## Rattus norvegicus Dhx37 (DEAH-box helicase 37) [D4A1R0]

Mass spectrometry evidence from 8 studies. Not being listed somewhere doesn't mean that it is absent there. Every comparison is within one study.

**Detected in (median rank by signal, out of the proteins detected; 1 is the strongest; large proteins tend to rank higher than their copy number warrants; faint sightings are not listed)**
heart primordium: no. 1400 of 7200 (1 study)
primitive heart tube: no. 2000 of 7100 (1 study)
R28 cells: no. 1600 of 4200 (1 study)
RCS cells: no. 1900 of 3400 (1 study)
NR8383 cells: no. 3000 of 6000 (1 study)
INS-1E cells: no. 4100 of 10000 (1 study)
atrial cardiomyocytes: no. 2800 of 4400 (1 study)

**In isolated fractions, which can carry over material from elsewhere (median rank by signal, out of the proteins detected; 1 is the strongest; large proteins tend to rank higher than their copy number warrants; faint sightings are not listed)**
INS-1E cells, nucleus: no. 820 of 9300 (1 study)

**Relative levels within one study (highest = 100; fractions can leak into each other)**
fractions of INS-1E cells: nucleus 100, membranes 8, whole 7, cytoplasm 1

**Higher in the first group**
bile acid diet (1% w/w, 10 days) vs control diet, in colonic epithelial cells isolated from male Wistar Munich rats: 1.3x (n=5)
Tbx18 transduction vs GFP transduction, in neonatal rat ventricular myocytes in culture: 1.4x (n=5)

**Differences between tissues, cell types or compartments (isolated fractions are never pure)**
cytoplasm vs total lysate, in Rattus norvegicus INS-1E cells: 9.3x lower (n=3)
nucleus vs total lysate, in Rattus norvegicus INS-1E cells: 13x higher (n=3)